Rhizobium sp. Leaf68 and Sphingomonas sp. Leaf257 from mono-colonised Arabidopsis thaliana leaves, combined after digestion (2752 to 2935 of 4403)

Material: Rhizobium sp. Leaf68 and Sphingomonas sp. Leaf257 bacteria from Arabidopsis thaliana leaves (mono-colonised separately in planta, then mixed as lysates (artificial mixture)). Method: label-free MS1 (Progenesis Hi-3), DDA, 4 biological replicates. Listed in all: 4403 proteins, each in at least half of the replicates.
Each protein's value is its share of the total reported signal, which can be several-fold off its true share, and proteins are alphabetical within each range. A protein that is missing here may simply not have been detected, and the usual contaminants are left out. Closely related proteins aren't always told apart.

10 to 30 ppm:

| gene or accession | protein name | organism |
| --- | --- | --- |
| 1736231.3.peg.1179 | hypothetical protein | Rhizobium sp. Leaf68 |
| 1736231.3.peg.1249 | Manganese ABC transporter, periplasmic-binding protein SitA | Rhizobium sp. Leaf68 |
| 1736231.3.peg.1264 | hypothetical protein | Rhizobium sp. Leaf68 |
| 1736231.3.peg.1342 |  | Rhizobium sp. Leaf68 |
| 1736231.3.peg.1444 | Lysophospholipase L2 (EC 3.1.1.5) | Rhizobium sp. Leaf68 |
| 1736231.3.peg.1459 | Membrane-bound lytic murein transglycosylase B | Rhizobium sp. Leaf68 |
| 1736231.3.peg.1520 | 2',3'-cyclic-nucleotide 2'-phosphodiesterase, Bsub YmdB | Rhizobium sp. Leaf68 |
| 1736231.3.peg.167 | Sulfite reductase | Rhizobium sp. Leaf68 |
| 1736231.3.peg.170 | Deoxycytidylate deaminase (EC 3.5.4.12) | Rhizobium sp. Leaf68 |
| 1736231.3.peg.1713 | hypothetical protein | Rhizobium sp. Leaf68 |
| 1736231.3.peg.1722 | Guanine deaminase (EC 3.5.4.3) | Rhizobium sp. Leaf68 |
| 1736231.3.peg.1724 | Transcriptional regulator, LysR family | Rhizobium sp. Leaf68 |
| 1736231.3.peg.1730 | Glycerol kinase (EC 2.7.1.30) | Rhizobium sp. Leaf68 |
| 1736231.3.peg.1743 | Maltodextrin glucosidase (EC 3.2.1.20) | Rhizobium sp. Leaf68 |
| 1736231.3.peg.1829 | FIG00003370: Multicopper polyphenol oxidase | Rhizobium sp. Leaf68 |
| 1736231.3.peg.1879 | Hypothetical transmembrane protein coupled to NADH-ubiquinone oxidoreductase chain 5 homolog | Rhizobium sp. Leaf68 |
| 1736231.3.peg.1929 | FIG00986216: hypothetical protein | Rhizobium sp. Leaf68 |
| 1736231.3.peg.1932 | hypothetical protein | Rhizobium sp. Leaf68 |
| 1736231.3.peg.2012 | Dihydrofolate reductase (EC 1.5.1.3) | Rhizobium sp. Leaf68 |
| 1736231.3.peg.2034 | RecD-like DNA helicase Atu2026 | Rhizobium sp. Leaf68 |
| 1736231.3.peg.2072 | Acyl-CoA hydrolase (EC 3.1.2.20) | Rhizobium sp. Leaf68 |
| 1736231.3.peg.2129 | Nicotinate-nucleotide--dimethylbenzimidazole phosphoribosyltransferase (EC 2.4.2.21) | Rhizobium sp. Leaf68 |
| 1736231.3.peg.2140 | Uncharacterized MFS-type transporter STM0356 | Rhizobium sp. Leaf68 |
| 1736231.3.peg.2218 | Anthranilate phosphoribosyltransferase (EC 2.4.2.18) | Rhizobium sp. Leaf68 |
| 1736231.3.peg.2350 | Oligopeptide transport ATP-binding protein @ Glutathione ABC transporter, ATP-binding protein GsiA | Rhizobium sp. Leaf68 |
| 1736231.3.peg.2363 | hypothetical protein | Rhizobium sp. Leaf68 |
| 1736231.3.peg.2448 | Soluble lytic murein transglycosylase (EC 3.2.1.-) | Rhizobium sp. Leaf68 |
| 1736231.3.peg.2451 | probable iron binding protein from the HesB_IscA_SufA family | Rhizobium sp. Leaf68 |
| 1736231.3.peg.2487 | Glycerol ABC transporter, ATP-binding protein GlpS | Rhizobium sp. Leaf68 |
| 1736231.3.peg.2558 | hypothetical protein | Rhizobium sp. Leaf68 |
| 1736231.3.peg.2599 | Two-component sensor protein | Rhizobium sp. Leaf68 |
| 1736231.3.peg.263 | hypothetical protein | Rhizobium sp. Leaf68 |
| 1736231.3.peg.2688 | Hydrolase of unknown specificity RsbQ, part of a novel | Rhizobium sp. Leaf68 |
| 1736231.3.peg.2751 | 5-keto-D-gluconate 5-reductase (EC 1.1.1.69) | Rhizobium sp. Leaf68 |
| 1736231.3.peg.2806 | Catalase-like heme-binding protein | Rhizobium sp. Leaf68 |
| 1736231.3.peg.282 | hypothetical protein | Rhizobium sp. Leaf68 |
| 1736231.3.peg.3009 | hypothetical protein | Rhizobium sp. Leaf68 |
| 1736231.3.peg.3013 | N-succinyl-L,L-diaminopimelate desuccinylase (EC 3.5.1.18) | Rhizobium sp. Leaf68 |
| 1736231.3.peg.3017 | Peptide deformylase (EC 3.5.1.88) | Rhizobium sp. Leaf68 |
| 1736231.3.peg.3052 | Lipopolysaccharide ABC transporter, ATP-binding protein LptB | Rhizobium sp. Leaf68 |
| 1736231.3.peg.3061 | Ubiquinone biosynthesis regulatory protein kinase UbiB | Rhizobium sp. Leaf68 |
| 1736231.3.peg.3138 | NADH pyrophosphatase (EC 3.6.1.22), decaps 5'-NAD modified RNA | Rhizobium sp. Leaf68 |
| 1736231.3.peg.3159 | Phosphopantothenoylcysteine decarboxylase (EC 4.1.1.36) / Phosphopantothenoylcysteine synthetase (EC 6.3.2.5) | Rhizobium sp. Leaf68 |
| 1736231.3.peg.3161 | Isopropylmalate/homocitrate/citramalate synthases | Rhizobium sp. Leaf68 |
| 1736231.3.peg.3172 | tRNA proofreading protein STM4549 | Rhizobium sp. Leaf68 |
| 1736231.3.peg.3208 | Nicotinate phosphoribosyltransferase (EC 6.3.4.21) | Rhizobium sp. Leaf68 |
| 1736231.3.peg.3223 | Ribose 1,5-bisphosphate phosphokinase PhnN (EC 2.7.4.23) | Rhizobium sp. Leaf68 |
| 1736231.3.peg.3282 | Pyrophosphate-energized proton pump (EC 3.6.1.1) | Rhizobium sp. Leaf68 |
| 1736231.3.peg.3288 | Diaminohydroxyphosphoribosylaminopyrimidine deaminase (EC 3.5.4.26) / 5-amino-6-(5-phosphoribosylamino)uracil reductase (EC 1.1.1.193) | Rhizobium sp. Leaf68 |
| 1736231.3.peg.3361 | Transcriptional regulator of mannitol utilization, DeoR family protein | Rhizobium sp. Leaf68 |
| 1736231.3.peg.3368 | ABC transporter, ATP-binding protein (cluster 5, nickel/peptides/opines) | Rhizobium sp. Leaf68 |
| 1736231.3.peg.3487 | Periplasmic alpha-galactoside-binding protein precursor | Rhizobium sp. Leaf68 |
| 1736231.3.peg.3492 | Ribonucleotide reductase of class Ib (aerobic), beta subunit (EC 1.17.4.1) | Rhizobium sp. Leaf68 |
| 1736231.3.peg.352 | Uncharacterized protein SMc02112 | Rhizobium sp. Leaf68 |
| 1736231.3.peg.3610 | ParD protein (antitoxin to ParE) | Rhizobium sp. Leaf68 |
| 1736231.3.peg.3656 | Mll3258 protein | Rhizobium sp. Leaf68 |
| 1736231.3.peg.3669 | 1-deoxy-D-xylulose 5-phosphate reductoisomerase (EC 1.1.1.267) | Rhizobium sp. Leaf68 |
| 1736231.3.peg.3671 | 5-aminolevulinate synthase (EC 2.3.1.37) | Rhizobium sp. Leaf68 |
| 1736231.3.peg.3686 | hypothetical protein | Rhizobium sp. Leaf68 |
| 1736231.3.peg.3703 | Succinate dehydrogenase hydrophobic membrane anchor protein | Rhizobium sp. Leaf68 |
| 1736231.3.peg.3707 | Protein of unknown function DUF55 | Rhizobium sp. Leaf68 |
| 1736231.3.peg.3816 | N-acetylglutamate kinase (EC 2.7.2.8) | Rhizobium sp. Leaf68 |
| 1736231.3.peg.3875 | Cob(I)alamin adenosyltransferase (EC 2.5.1.17) @ Cob(I)alamin adenosyltransferase (EC 2.5.1.17), clustered with cobalamin synthesis | Rhizobium sp. Leaf68 |
| 1736231.3.peg.4063 | dTDP-4-dehydrorhamnose 3,5-epimerase (EC 5.1.3.13) | Rhizobium sp. Leaf68 |
| 1736231.3.peg.4079 | Galactoside O-acetyltransferase (EC 2.3.1.18) | Rhizobium sp. Leaf68 |
| 1736231.3.peg.4101 | Methyl-accepting chemotaxis protein | Rhizobium sp. Leaf68 |
| 1736231.3.peg.4191 | Succinoglycan biosynthesis protein exoM (EC 2.-.-.-) | Rhizobium sp. Leaf68 |
| 1736231.3.peg.4207 | D-amino acid dehydrogenase (EC 1.4.99.6) | Rhizobium sp. Leaf68 |
| 1736231.3.peg.4238 | Cytidylate kinase (EC 2.7.4.25) | Rhizobium sp. Leaf68 |
| 1736231.3.peg.4395 | RND efflux system, inner membrane transporter | Rhizobium sp. Leaf68 |
| 1736231.3.peg.4424 | Nudix hydrolase family protein YffH | Rhizobium sp. Leaf68 |
| 1736231.3.peg.4434 | Molybdopterin synthase sulfur carrier subunit | Rhizobium sp. Leaf68 |
| 1736231.3.peg.4465 | ABC transporter, ATP-binding protein (cluster 5, nickel/peptides/opines) | Rhizobium sp. Leaf68 |
| 1736231.3.peg.4502 | hypothetical protein | Rhizobium sp. Leaf68 |
| 1736231.3.peg.4506 | 3-methylmercaptopropionyl-CoA dehydrogenase (DmdC) | Rhizobium sp. Leaf68 |
| 1736231.3.peg.4527 | Glycerol-3-phosphate ABC transporter, ATP-binding protein UgpC (TC 3.A.1.1.3) | Rhizobium sp. Leaf68 |
| 1736231.3.peg.4574 | dNTP triphosphohydrolase, broad substrate specificity | Rhizobium sp. Leaf68 |
| 1736231.3.peg.460 | Polysaccharide export protein | Rhizobium sp. Leaf68 |
| 1736231.3.peg.4622 | Transcriptional regulator, AsnC family | Rhizobium sp. Leaf68 |
| 1736231.3.peg.548 | Lipopolysaccharide export system permease protein LptG | Rhizobium sp. Leaf68 |
| 1736231.3.peg.657 | hypothetical protein | Rhizobium sp. Leaf68 |
| 1736231.3.peg.685 | Electron transfer flavoprotein-ubiquinone oxidoreductase (EC 1.5.5.1) | Rhizobium sp. Leaf68 |
| 1736231.3.peg.701 | Glutamine synthetase adenylyl-L-tyrosine phosphorylase (EC 2.7.7.89) / Glutamate-ammonia-ligase adenylyltransferase (EC 2.7.7.42) | Rhizobium sp. Leaf68 |
| 1736231.3.peg.730 | Rhodanese-related sulfurtransferase | Rhizobium sp. Leaf68 |
| 1736231.3.peg.777 | Intracellular protease | Rhizobium sp. Leaf68 |
| 1736231.3.peg.920 | RNA binding methyltransferase FtsJ like | Rhizobium sp. Leaf68 |
| 1736231.3.peg.922 | hypothetical protein | Rhizobium sp. Leaf68 |
| 1736231.3.peg.924 | 3-methylmercaptopropionyl-CoA dehydrogenase (DmdC) | Rhizobium sp. Leaf68 |
| 1736231.3.peg.932 | D-2-hydroxyglutarate dehydrogenase (EC 1.1.99.2) | Rhizobium sp. Leaf68 |
| 1736231.3.peg.952 | Decaprenyl diphosphate synthase (EC 2.5.1.91) | Rhizobium sp. Leaf68 |
| 1736231.3.peg.986 | Tetraacyldisaccharide 4'-kinase (EC 2.7.1.130) | Rhizobium sp. Leaf68 |
| 1736231.3.peg.988 | 3-deoxy-D-manno-octulosonic acid transferase (EC 2.4.99.12)(EC 2.4.99.13) | Rhizobium sp. Leaf68 |
| 1736309.3.peg.1016 | Nitrate ABC transporter, substrate-binding protein | Sphingomonas sp. Leaf257 |
| 1736309.3.peg.1027 | Gll4423 protein | Sphingomonas sp. Leaf257 |
| 1736309.3.peg.1069 | Type I secretion system ATPase | Sphingomonas sp. Leaf257 |
| 1736309.3.peg.1077 | hypothetical protein | Sphingomonas sp. Leaf257 |
| 1736309.3.peg.1078 | Endo-1,4-beta-xylanase (EC 3.2.1.8) | Sphingomonas sp. Leaf257 |
| 1736309.3.peg.1105 | hypothetical protein | Sphingomonas sp. Leaf257 |
| 1736309.3.peg.1110 | Multidomain signal transduction protein including CheB-like methylesterase, CheR-like methyltransferase and BaeS-like histidine kinase | Sphingomonas sp. Leaf257 |
| 1736309.3.peg.114 | hypothetical protein | Sphingomonas sp. Leaf257 |
| 1736309.3.peg.1142 | hypothetical protein | Sphingomonas sp. Leaf257 |
| 1736309.3.peg.1175 | Lead, cadmium, zinc and mercury transporting ATPase (EC 3.6.3.3) (EC 3.6.3.5) | Sphingomonas sp. Leaf257 |
| 1736309.3.peg.1199 | Uncharacterized cysteine-rich DUF326 protein bsYhjQ/STM1261 | Sphingomonas sp. Leaf257 |
| 1736309.3.peg.1207 | Copper resistance protein B | Sphingomonas sp. Leaf257 |
| 1736309.3.peg.1233 | hypothetical protein | Sphingomonas sp. Leaf257 |
| 1736309.3.peg.1256 | Phosphoribosyl-AMP cyclohydrolase (EC 3.5.4.19) | Sphingomonas sp. Leaf257 |
| 1736309.3.peg.1259 | hypothetical protein | Sphingomonas sp. Leaf257 |
| 1736309.3.peg.1264 | hypothetical protein | Sphingomonas sp. Leaf257 |
| 1736309.3.peg.1376 | hypothetical protein | Sphingomonas sp. Leaf257 |
| 1736309.3.peg.1456 | hypothetical protein | Sphingomonas sp. Leaf257 |
| 1736309.3.peg.1528 | Mobile element protein | Sphingomonas sp. Leaf257 |
| 1736309.3.peg.1539 | L-lactate dehydrogenase (EC 1.1.1.27) | Sphingomonas sp. Leaf257 |
| 1736309.3.peg.1546 | hypothetical protein | Sphingomonas sp. Leaf257 |
| 1736309.3.peg.1556 | Resolvase, N-terminal domain | Sphingomonas sp. Leaf257 |
| 1736309.3.peg.159 | hypothetical protein | Sphingomonas sp. Leaf257 |
| 1736309.3.peg.1705 | hypothetical protein | Sphingomonas sp. Leaf257 |
| 1736309.3.peg.1722 | hypothetical protein | Sphingomonas sp. Leaf257 |
| 1736309.3.peg.1743 | hypothetical protein | Sphingomonas sp. Leaf257 |
| 1736309.3.peg.1792 | hypothetical protein | Sphingomonas sp. Leaf257 |
| 1736309.3.peg.182 | Inositol-1-phosphate synthase (EC 5.5.1.4) | Sphingomonas sp. Leaf257 |
| 1736309.3.peg.1927 | Transcriptional regulator, LysR family | Sphingomonas sp. Leaf257 |
| 1736309.3.peg.194 | Glutamate 5-kinase (EC 2.7.2.11) / RNA-binding C-terminal domain PUA | Sphingomonas sp. Leaf257 |
| 1736309.3.peg.1944 | Methylcrotonyl-CoA carboxylase biotin-containing subunit (EC 6.4.1.4) | Sphingomonas sp. Leaf257 |
| 1736309.3.peg.2058 | NADH dehydrogenase (EC 1.6.99.3) | Sphingomonas sp. Leaf257 |
| 1736309.3.peg.2059 | Uncharacterized membrane-anchored protein | Sphingomonas sp. Leaf257 |
| 1736309.3.peg.2187 | Mannose-1-phosphate guanylyltransferase (EC 2.7.7.13) / Mannose-6-phosphate isomerase (EC 5.3.1.8) | Sphingomonas sp. Leaf257 |
| 1736309.3.peg.2332 | Sensory box histidine kinase/response regulator | Sphingomonas sp. Leaf257 |
| 1736309.3.peg.2369 | DnaA inactivator Hda (shorter homolog of DnaA) | Sphingomonas sp. Leaf257 |
| 1736309.3.peg.2398 | Glycosyltransferase | Sphingomonas sp. Leaf257 |
| 1736309.3.peg.2407 | Phosphoribosylanthranilate isomerase (EC 5.3.1.24) | Sphingomonas sp. Leaf257 |
| 1736309.3.peg.2472 | Phosphate regulon sensor protein PhoR (SphS) (EC 2.7.13.3) | Sphingomonas sp. Leaf257 |
| 1736309.3.peg.2549 | Pass1-related protein | Sphingomonas sp. Leaf257 |
| 1736309.3.peg.2671 | Indolepyruvate oxidoreductase subunit IorA (EC 1.2.7.8) | Sphingomonas sp. Leaf257 |
| 1736309.3.peg.2714 | NAD(FAD)-utilizing dehydrogenase, sll0175 homolog | Sphingomonas sp. Leaf257 |
| 1736309.3.peg.2776 | NAD(P) transhydrogenase subunit beta (EC 1.6.1.2) | Sphingomonas sp. Leaf257 |
| 1736309.3.peg.2823 | hypothetical protein | Sphingomonas sp. Leaf257 |
| 1736309.3.peg.2831 | Protein PhnA | Sphingomonas sp. Leaf257 |
| 1736309.3.peg.2838 | SAM-dependent methyltransferase | Sphingomonas sp. Leaf257 |
| 1736309.3.peg.2840 | ATP:Cob(I)alamin adenosyltransferase (EC 2.5.1.17) | Sphingomonas sp. Leaf257 |
| 1736309.3.peg.2858 | hypothetical protein | Sphingomonas sp. Leaf257 |
| 1736309.3.peg.2976 | Polyhydroxyalkanoic acid synthase | Sphingomonas sp. Leaf257 |
| 1736309.3.peg.2999 | hypothetical protein | Sphingomonas sp. Leaf257 |
| 1736309.3.peg.3041 | Propionyl-CoA carboxylase biotin-containing subunit (EC 6.4.1.3) | Sphingomonas sp. Leaf257 |
| 1736309.3.peg.3042 | L-malyl-CoA/beta-methylmalyl-CoA lyase | Sphingomonas sp. Leaf257 |
| 1736309.3.peg.3077 | Magnesium and cobalt efflux protein CorC | Sphingomonas sp. Leaf257 |
| 1736309.3.peg.3293 | Ferredoxin, 2Fe-2S | Sphingomonas sp. Leaf257 |
| 1736309.3.peg.3363 | Arginine N-succinyltransferase (EC 2.3.1.109) | Sphingomonas sp. Leaf257 |
| 1736309.3.peg.3407 | hypothetical protein | Sphingomonas sp. Leaf257 |
| 1736309.3.peg.3540 | hypothetical protein | Sphingomonas sp. Leaf257 |
| 1736309.3.peg.3610 | hypothetical protein | Sphingomonas sp. Leaf257 |
| 1736309.3.peg.3612 | UPF0047 protein YjbQ | Sphingomonas sp. Leaf257 |
| 1736309.3.peg.3620 | Uncharacterized glutathione S-transferase-like protein | Sphingomonas sp. Leaf257 |
| 1736309.3.peg.3629 | UPF0301 protein YqgE | Sphingomonas sp. Leaf257 |
| 1736309.3.peg.3651 | Ribosomal protein S12p Asp88 (E. coli) methylthiotransferase (EC 2.8.4.4) | Sphingomonas sp. Leaf257 |
| 1736309.3.peg.3655 | Triosephosphate isomerase (EC 5.3.1.1) | Sphingomonas sp. Leaf257 |
| 1736309.3.peg.3659 | Anthranilate synthase, amidotransferase component (EC 4.1.3.27) @ Para-aminobenzoate synthase, amidotransferase component (EC 2.6.1.85) | Sphingomonas sp. Leaf257 |
| 1736309.3.peg.3662 | Cyclic pyranopterin monophosphate synthase (EC 4.6.1.17) | Sphingomonas sp. Leaf257 |
| 1736309.3.peg.3743 | beta-glucosidase (EC 3.2.1.21) | Sphingomonas sp. Leaf257 |
| 1736309.3.peg.3846 | Kup system potassium uptake protein | Sphingomonas sp. Leaf257 |
| 1736309.3.peg.3869 | Transcriptional regulator, LysR family | Sphingomonas sp. Leaf257 |
| 1736309.3.peg.3930 | PTS IIA-like nitrogen-regulatory protein PtsN | Sphingomonas sp. Leaf257 |
| 1736309.3.peg.400 | Imidazole glycerol phosphate synthase amidotransferase subunit HisH | Sphingomonas sp. Leaf257 |
| 1736309.3.peg.4012 | alpha-xylosidase (EC 3.2.1.177) | Sphingomonas sp. Leaf257 |
| 1736309.3.peg.4059 | Transcriptional regulator, LacI family | Sphingomonas sp. Leaf257 |
| 1736309.3.peg.4124 | Glutathione S-transferase (EC 2.5.1.18) | Sphingomonas sp. Leaf257 |
| 1736309.3.peg.4196 | 1-deoxy-D-xylulose 5-phosphate synthase (EC 2.2.1.7) | Sphingomonas sp. Leaf257 |
| 1736309.3.peg.42 | Glutathione S-transferase (EC 2.5.1.18) | Sphingomonas sp. Leaf257 |
| 1736309.3.peg.4246 | Two-component system sensor histidine kinase | Sphingomonas sp. Leaf257 |
| 1736309.3.peg.4257 | Glycerol kinase (EC 2.7.1.30) | Sphingomonas sp. Leaf257 |
| 1736309.3.peg.4258 | Aerobic glycerol-3-phosphate dehydrogenase (EC 1.1.5.3) | Sphingomonas sp. Leaf257 |
| 1736309.3.peg.510 | Fructose-1,6-bisphosphatase, GlpX type (EC 3.1.3.11) | Sphingomonas sp. Leaf257 |
| 1736309.3.peg.53 | SSU ribosomal protein S20p | Sphingomonas sp. Leaf257 |
| 1736309.3.peg.60 | hypothetical protein | Sphingomonas sp. Leaf257 |
| 1736309.3.peg.66 | Serine/threonine protein phosphatase (EC 3.1.3.16) | Sphingomonas sp. Leaf257 |
| 1736309.3.peg.684 | NAD-dependent protein deacetylase of SIR2 family | Sphingomonas sp. Leaf257 |
| 1736309.3.peg.724 | Histone acetyltransferase HPA2 and related acetyltransferases | Sphingomonas sp. Leaf257 |
| 1736309.3.peg.755 | Dolichol-phosphate mannosyltransferase (EC 2.4.1.83) homolog | Sphingomonas sp. Leaf257 |
| 1736309.3.peg.795 | D-2-hydroxyglutarate dehydrogenase (EC 1.1.99.2) | Sphingomonas sp. Leaf257 |
| 1736309.3.peg.816 | Transcriptional regulator, GntR family | Sphingomonas sp. Leaf257 |
| 1736309.3.peg.833 | hypothetical protein | Sphingomonas sp. Leaf257 |
| 1736309.3.peg.877 | hypothetical protein | Sphingomonas sp. Leaf257 |
| 1736309.3.peg.89 | alpha-galactosidase (EC 3.2.1.22) | Sphingomonas sp. Leaf257 |
| 1736309.3.peg.92 | T1SS secreted agglutinin RTX | Sphingomonas sp. Leaf257 |
| 1736309.3.peg.972 | hypothetical protein | Sphingomonas sp. Leaf257 |